Title: SURF6 – Surfeit 6, Sus scrofa [A0A287B433]

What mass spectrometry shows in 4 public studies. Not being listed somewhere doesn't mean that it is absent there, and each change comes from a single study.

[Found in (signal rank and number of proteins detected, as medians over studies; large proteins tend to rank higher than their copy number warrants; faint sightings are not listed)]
pancreatic ductal organoids; #2700 of 8300 (1 study)
pancreas; #3200 of 6500 (2 studies, 2600 to 3800)
anterior pituitary cells; #4400 of 6400 (1 study)